LOC100158011 (BPTI/Kunitz inhibitor domain-containing protein) in Sus scrofa

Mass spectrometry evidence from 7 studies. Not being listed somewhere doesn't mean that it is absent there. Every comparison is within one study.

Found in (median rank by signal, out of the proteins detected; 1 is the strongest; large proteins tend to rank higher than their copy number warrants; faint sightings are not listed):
lung: no. 240 of 4600 (1 study)
blood serum: no. 110 of 320 (1 study)
lung: no. 1600 of 4200 (2 studies, 1600 to 1700)
lung upper lobe: no. 1600 of 2900 (1 study)
lung lower lobe: no. 1700 of 3200 (1 study)
liver: no. 2700 of 5600 (1 study)

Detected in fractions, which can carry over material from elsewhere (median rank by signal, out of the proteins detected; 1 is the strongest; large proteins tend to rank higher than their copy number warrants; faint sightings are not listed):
blood plasma, depleted of abundant proteins: no. 250 of 1100 (1 study)